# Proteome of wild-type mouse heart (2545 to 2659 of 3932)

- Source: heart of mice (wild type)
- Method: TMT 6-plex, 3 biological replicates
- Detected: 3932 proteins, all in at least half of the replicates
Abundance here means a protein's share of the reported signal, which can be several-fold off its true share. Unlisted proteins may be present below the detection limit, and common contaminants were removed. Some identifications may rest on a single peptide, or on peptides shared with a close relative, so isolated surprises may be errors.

{"rank": 2545, "symbol": "Ehbp1l1", "accession": "E9QP49", "name": "EH domain-binding protein 1-like protein 1", "abundance (ppm)": 28}
{"rank": 2546, "symbol": "Drg1", "accession": "P32233", "name": "Developmentally-regulated GTP-binding protein 1", "abundance (ppm)": 28}
{"rank": 2547, "symbol": "Fsip2", "accession": "A2ARZ3", "name": "Fibrous sheath-interacting protein 2", "abundance (ppm)": 28}
{"rank": 2548, "symbol": "Atg12", "accession": "Q9CQY1", "name": "Ubiquitin-like protein ATG12", "abundance (ppm)": 28}
{"rank": 2549, "symbol": "Copg1", "accession": "Q9QZE5", "name": "Coatomer subunit gamma-1", "abundance (ppm)": 28}
{"rank": 2550, "symbol": "Oard1", "accession": "Q8R5F3", "name": "ADP-ribose glycohydrolase OARD1", "abundance (ppm)": 28}
{"rank": 2551, "symbol": "H2-K1", "accession": "P01901", "name": "H-2 class I histocompatibility antigen, K-B alpha chain", "abundance (ppm)": 28}
{"rank": 2552, "symbol": "Abcd1", "accession": "P48410", "name": "ATP-binding cassette sub-family D member 1", "abundance (ppm)": 28}
{"rank": 2553, "symbol": "Tecr", "accession": "Q52L67", "name": "Gpsn2 protein", "abundance (ppm)": 28}
{"rank": 2554, "symbol": "Tmed5", "accession": "Q9CXE7", "name": "Transmembrane emp24 domain-containing protein 5", "abundance (ppm)": 27}
{"rank": 2555, "symbol": "Abhd18", "accession": "Q8C1A9", "name": "Protein ABHD18", "abundance (ppm)": 27}
{"rank": 2556, "symbol": "Vars2", "accession": "Q3U2A8", "name": "Valine--tRNA ligase, mitochondrial", "abundance (ppm)": 27}
{"rank": 2557, "symbol": "Zfand1", "accession": "Q8BFR6", "name": "AN1-type zinc finger protein 1", "abundance (ppm)": 27}
{"rank": 2558, "symbol": "Tomm6", "accession": "Q9CQN3", "name": "Mitochondrial import receptor subunit TOM6 homolog", "abundance (ppm)": 27}
{"rank": 2559, "symbol": "Diaph2", "accession": "E9Q4U7", "name": "Protein diaphanous homolog 2", "abundance (ppm)": 27}
{"rank": 2560, "symbol": "Pgpep1", "accession": "Q9ESW8", "name": "Pyroglutamyl-peptidase 1", "abundance (ppm)": 27}
{"rank": 2561, "symbol": "Bola1", "accession": "Q9D8S9", "name": "BolA-like protein 1", "abundance (ppm)": 27}
{"rank": 2562, "symbol": "Asb2", "accession": "Q8K0L0", "name": "Ankyrin repeat and SOCS box protein 2", "abundance (ppm)": 27}
{"rank": 2563, "symbol": "Aifm2", "accession": "Q8BUE4", "name": "Ferroptosis suppressor protein 1", "abundance (ppm)": 27}
{"rank": 2564, "symbol": "Myadm", "accession": "O35682", "name": "Myeloid-associated differentiation marker", "abundance (ppm)": 27}
{"rank": 2565, "symbol": "Xpnpep3", "accession": "B7ZMP1", "name": "Xaa-Pro aminopeptidase 3", "abundance (ppm)": 27}
{"rank": 2566, "symbol": "Abcf3", "accession": "Q8K268", "name": "ATP-binding cassette sub-family F member 3", "abundance (ppm)": 27}
{"rank": 2567, "symbol": "Znf207", "accession": "Q9JMD0", "name": "BUB3-interacting and GLEBS motif-containing protein ZNF207", "abundance (ppm)": 27}
{"rank": 2568, "symbol": "Chchd5", "accession": "Q9CQP3", "name": "Coiled-coil-helix-coiled-coil-helix domain-containing protein 5", "abundance (ppm)": 27}
{"rank": 2569, "symbol": "Cd81", "accession": "P35762", "name": "CD81 antigen", "abundance (ppm)": 27}
{"rank": 2570, "symbol": "Sf3a3", "accession": "Q9D554", "name": "Splicing factor 3A subunit 3", "abundance (ppm)": 27}
{"rank": 2571, "symbol": "Srrm1", "accession": "F6T4M4", "name": "Serine/arginine repetitive matrix protein 1", "abundance (ppm)": 27}
{"rank": 2572, "symbol": "Septin4", "accession": "P28661", "name": "Septin-4", "abundance (ppm)": 27}
{"rank": 2573, "symbol": "Fam205a1", "accession": "D3YZF6", "name": "Family with sequence similarity 205, member A1", "abundance (ppm)": 27}
{"rank": 2574, "symbol": "Vps13a", "accession": "Q5H8C4", "name": "Intermembrane lipid transfer protein VPS13A", "abundance (ppm)": 27}
{"rank": 2575, "symbol": "Slc44a2", "accession": "Q8BY89", "name": "Choline transporter-like protein 2", "abundance (ppm)": 27}
{"rank": 2576, "symbol": "Atp6v1h", "accession": "Q8BVE3", "name": "V-type proton ATPase subunit H", "abundance (ppm)": 27}
{"rank": 2577, "symbol": "Nucks1", "accession": "Q80XU3", "name": "Nuclear ubiquitous casein and cyclin-dependent kinase substrate 1", "abundance (ppm)": 27}
{"rank": 2578, "symbol": "Oga", "accession": "Q9EQQ9", "name": "Protein O-GlcNAcase", "abundance (ppm)": 27}
{"rank": 2579, "symbol": "Ptbp2", "accession": "Q91Z31", "name": "Polypyrimidine tract-binding protein 2", "abundance (ppm)": 27}
{"rank": 2580, "symbol": "Tecrl", "accession": "Q8BFZ1", "name": "Trans-2,3-enoyl-CoA reductase-like", "abundance (ppm)": 27}
{"rank": 2581, "symbol": "2210013O21Rik", "accession": "A0A0N4SUI7", "name": "RIKEN cDNA 2210013O21 gene", "abundance (ppm)": 27}
{"rank": 2582, "symbol": "Rbm25", "accession": "B2RY56", "name": "RNA-binding protein 25", "abundance (ppm)": 27}
{"rank": 2583, "symbol": "Igkv8-30", "accession": "A0A140T8M3", "name": "Immunoglobulin kappa chain variable 8-30", "abundance (ppm)": 27}
{"rank": 2584, "symbol": "Rmdn3", "accession": "Q3UJU9", "name": "Regulator of microtubule dynamics protein 3", "abundance (ppm)": 27}
{"rank": 2585, "symbol": "Tango6", "accession": "Q8C3S2", "name": "Transport and Golgi organization protein 6 homolog", "abundance (ppm)": 27}
{"rank": 2586, "symbol": "Pip4k2c", "accession": "Q91XU3", "name": "Phosphatidylinositol 5-phosphate 4-kinase type-2 gamma", "abundance (ppm)": 27}
{"rank": 2587, "symbol": "Pdcd10", "accession": "Q8VE70", "name": "Programmed cell death protein 10", "abundance (ppm)": 27}
{"rank": 2588, "symbol": "Gmppb", "accession": "Q8BTZ7", "name": "Mannose-1-phosphate guanylyltransferase catalytic subunit beta", "abundance (ppm)": 27}
{"rank": 2589, "symbol": "Pvr", "accession": "Q8K094", "name": "Poliovirus receptor", "abundance (ppm)": 27}
{"rank": 2590, "symbol": "Srsf4", "accession": "Q542V3", "name": "Serine/arginine-rich-splicing factor 4", "abundance (ppm)": 27}
{"rank": 2591, "symbol": "Smpd2", "accession": "O70572", "name": "Sphingomyelin phosphodiesterase 2", "abundance (ppm)": 27}
{"rank": 2592, "symbol": "Niban2", "accession": "Q8R1F1", "name": "Protein Niban 2", "abundance (ppm)": 27}
{"rank": 2593, "symbol": "Rab3gap2", "accession": "E9QKE4", "name": "Rab3 GTPase-activating protein non-catalytic subunit", "abundance (ppm)": 27}
{"rank": 2594, "symbol": "Ppp2r5d", "accession": "Q91V89", "name": "Protein phosphatase 2, regulatory subunit B (B56), delta isoform", "abundance (ppm)": 27}
{"rank": 2595, "symbol": "Mtrfr", "accession": "Q80VP5", "name": "Mitochondrial translation release factor in rescue", "abundance (ppm)": 26}
{"rank": 2596, "symbol": "Cox15", "accession": "Q8BJ03", "name": "Heme A synthase COX15", "abundance (ppm)": 26}
{"rank": 2597, "symbol": "Gar1", "accession": "Q9CY66", "name": "H/ACA ribonucleoprotein complex subunit 1", "abundance (ppm)": 26}
{"rank": 2598, "symbol": "Stat5b", "accession": "P42232", "name": "Signal transducer and activator of transcription 5B", "abundance (ppm)": 26}
{"rank": 2599, "symbol": "H3c1", "accession": "P68433", "name": "Histone H3.1", "abundance (ppm)": 26}
{"rank": 2600, "symbol": "Mapk8", "accession": "G3X8U9", "name": "Mitogen-activated protein kinase", "abundance (ppm)": 26}
{"rank": 2601, "symbol": "Mdn1", "accession": "A2ANY6", "name": "Midasin", "abundance (ppm)": 26}
{"rank": 2602, "symbol": "Cnpy2", "accession": "Q9QXT0", "name": "Protein canopy homolog 2", "abundance (ppm)": 26}
{"rank": 2603, "symbol": "Add1", "accession": "Q9QYC0", "name": "Alpha-adducin", "abundance (ppm)": 26}
{"rank": 2604, "symbol": "Dhx15", "accession": "O35286", "name": "ATP-dependent RNA helicase DHX15", "abundance (ppm)": 26}
{"rank": 2605, "symbol": "Tprg1l", "accession": "Q9DBS2", "name": "Tumor protein p63-regulated gene 1-like protein", "abundance (ppm)": 26}
{"rank": 2606, "symbol": "Nipsnap3b", "accession": "Q9CQE1", "name": "Protein NipSnap homolog 3B", "abundance (ppm)": 26}
{"rank": 2607, "symbol": "Snrnp70", "accession": "Q62376", "name": "U1 small nuclear ribonucleoprotein 70 kDa", "abundance (ppm)": 26}
{"rank": 2608, "symbol": "Ppil1", "accession": "Q9D0W5", "name": "Peptidyl-prolyl cis-trans isomerase-like 1", "abundance (ppm)": 26}
{"rank": 2609, "symbol": "Wipi1", "accession": "Q8R3E3", "name": "WD repeat domain phosphoinositide-interacting protein 1", "abundance (ppm)": 26}
{"rank": 2610, "symbol": "Dctn5", "accession": "Q9QZB9", "name": "Dynactin subunit 5", "abundance (ppm)": 26}
{"rank": 2611, "symbol": "Snx18", "accession": "Q8C788", "name": "Sorting nexin", "abundance (ppm)": 26}
{"rank": 2612, "symbol": "Emc7", "accession": "Q9EP72", "name": "Endoplasmic reticulum membrane protein complex subunit 7", "abundance (ppm)": 26}
{"rank": 2613, "symbol": "Ybx3", "accession": "Q9JKB3", "name": "Y-box-binding protein 3", "abundance (ppm)": 26}
{"rank": 2614, "symbol": "Pcm1", "accession": "Q9R0L6", "name": "Pericentriolar material 1 protein", "abundance (ppm)": 26}
{"rank": 2615, "symbol": "Pfkfb1", "accession": "P70266", "name": "6-phosphofructo-2-kinase/fructose-2,6-bisphosphatase 1", "abundance (ppm)": 26}
{"rank": 2616, "symbol": "Ubqln1", "accession": "Q8R317", "name": "Ubiquilin-1", "abundance (ppm)": 26}
{"rank": 2617, "symbol": "Gpat3", "accession": "Q8C0N2", "name": "Glycerol-3-phosphate acyltransferase 3", "abundance (ppm)": 26}
{"rank": 2618, "symbol": "Exoc7", "accession": "O35250", "name": "Exocyst complex component 7", "abundance (ppm)": 26}
{"rank": 2619, "symbol": "Pecr", "accession": "Q99MZ7", "name": "Peroxisomal trans-2-enoyl-CoA reductase", "abundance (ppm)": 26}
{"rank": 2620, "symbol": "F9", "accession": "P16294", "name": "Coagulation factor IX", "abundance (ppm)": 26}
{"rank": 2621, "symbol": "Cd59a", "accession": "O55186", "name": "CD59A glycoprotein", "abundance (ppm)": 26}
{"rank": 2622, "symbol": "Ube2v2", "accession": "Q9D2M8", "name": "Ubiquitin-conjugating enzyme E2 variant 2", "abundance (ppm)": 26}
{"rank": 2623, "symbol": "Mapk12", "accession": "O08911", "name": "Mitogen-activated protein kinase 12", "abundance (ppm)": 26}
{"rank": 2624, "symbol": "Mrpl50", "accession": "Q8VDT9", "name": "Large ribosomal subunit protein mL50", "abundance (ppm)": 26}
{"rank": 2625, "symbol": "Gm10093", "accession": "D3YYI8", "name": "Histone deacetylase", "abundance (ppm)": 26}
{"rank": 2626, "symbol": "Ube2d1", "accession": "P61080", "name": "Ubiquitin-conjugating enzyme E2 D1", "abundance (ppm)": 26}
{"rank": 2627, "symbol": "Nisch", "accession": "Q80TM9", "name": "Nischarin", "abundance (ppm)": 26}
{"rank": 2628, "symbol": "Esyt2", "accession": "Q3TZZ7", "name": "Extended synaptotagmin-2", "abundance (ppm)": 26}
{"rank": 2629, "symbol": "Wdr45b", "accession": "Q9CR39", "name": "WD repeat domain phosphoinositide-interacting protein 3", "abundance (ppm)": 26}
{"rank": 2630, "symbol": "Mcam", "accession": "Q8R2Y2", "name": "Cell surface glycoprotein MUC18", "abundance (ppm)": 26}
{"rank": 2631, "symbol": "Vasp", "accession": "P70460", "name": "Vasodilator-stimulated phosphoprotein", "abundance (ppm)": 26}
{"rank": 2632, "symbol": "Acss2", "accession": "A2AQN4", "name": "Acetyl-coenzyme A synthetase, cytoplasmic", "abundance (ppm)": 25}
{"rank": 2633, "symbol": "Eef1d", "accession": "A0A0R4J1E2", "name": "Elongation factor 1-delta", "abundance (ppm)": 25}
{"rank": 2634, "symbol": "Egln1", "accession": "Q91YE3", "name": "Egl nine homolog 1", "abundance (ppm)": 25}
{"rank": 2635, "symbol": "Clint1", "accession": "Q5SUH6", "name": "Clathrin interactor 1", "abundance (ppm)": 25}
{"rank": 2636, "symbol": "Ca14", "accession": "Q9WVT6", "name": "Carbonic anhydrase 14", "abundance (ppm)": 25}
{"rank": 2637, "symbol": "Rabac1", "accession": "A0A0U1RPM3", "name": "PRA1 family protein", "abundance (ppm)": 25}
{"rank": 2638, "symbol": "Ppp2r3a", "accession": "G3X9E8", "name": "MCG15724, isoform CRA_a", "abundance (ppm)": 25}
{"rank": 2639, "symbol": "Dnaaf4", "accession": "Q8R368", "name": "Dynein axonemal assembly factor 4", "abundance (ppm)": 25}
{"rank": 2640, "symbol": "Trappc9", "accession": "Q3U0M1", "name": "Trafficking protein particle complex subunit 9", "abundance (ppm)": 25}
{"rank": 2641, "symbol": "Pi4k2a", "accession": "Q2TBE6", "name": "Phosphatidylinositol 4-kinase type 2-alpha", "abundance (ppm)": 25}
{"rank": 2642, "symbol": "Rigi", "accession": "Q6Q899", "name": "Antiviral innate immune response receptor RIG-I", "abundance (ppm)": 25}
{"rank": 2643, "symbol": "Inpp4a", "accession": "D3Z230", "name": "Type I inositol 3,4-bisphosphate 4-phosphatase", "abundance (ppm)": 25}
{"rank": 2644, "symbol": "Vps33b", "accession": "P59016", "name": "Vacuolar protein sorting-associated protein 33B", "abundance (ppm)": 25}
{"rank": 2645, "symbol": "Q91WE4", "accession": "Q91WE4", "name": "UPF0729 protein C18orf32 homolog", "abundance (ppm)": 25}
{"rank": 2646, "symbol": "Dnajc24", "accession": "A2A4A1", "name": "DnaJ homolog subfamily C member 24", "abundance (ppm)": 25}
{"rank": 2647, "symbol": "Chp1", "accession": "P61022", "name": "Calcineurin B homologous protein 1", "abundance (ppm)": 25}
{"rank": 2648, "symbol": "Slc25a1", "accession": "Q8JZU2", "name": "Tricarboxylate transport protein, mitochondrial", "abundance (ppm)": 25}
{"rank": 2649, "symbol": "Baz1b", "accession": "Q9Z277", "name": "Tyrosine-protein kinase BAZ1B", "abundance (ppm)": 25}
{"rank": 2650, "symbol": "Larp1", "accession": "Q6ZQ58", "name": "La-related protein 1", "abundance (ppm)": 25}
{"rank": 2651, "symbol": "Actr1b", "accession": "Q8R5C5", "name": "Beta-centractin", "abundance (ppm)": 25}
{"rank": 2652, "symbol": "Cfd", "accession": "P03953", "name": "Complement factor D", "abundance (ppm)": 25}
{"rank": 2653, "symbol": "Rbp1", "accession": "Q00915", "name": "Retinol-binding protein 1", "abundance (ppm)": 25}
{"rank": 2654, "symbol": "Nppb", "accession": "P40753", "name": "Natriuretic peptides B", "abundance (ppm)": 25}
{"rank": 2655, "symbol": "Ctsc", "accession": "P97821", "name": "Dipeptidyl peptidase 1", "abundance (ppm)": 25}
{"rank": 2656, "symbol": "Prrc1", "accession": "Q3UPH1", "name": "Protein PRRC1", "abundance (ppm)": 25}
{"rank": 2657, "symbol": "Rmnd1", "accession": "Q8CI78", "name": "Required for meiotic nuclear division protein 1 homolog", "abundance (ppm)": 25}
{"rank": 2658, "symbol": "Tnks1bp1", "accession": "P58871", "name": "182 kDa tankyrase-1-binding protein", "abundance (ppm)": 25}
{"rank": 2659, "symbol": "Ube2b", "accession": "P63147", "name": "Ubiquitin-conjugating enzyme E2 B", "abundance (ppm)": 25}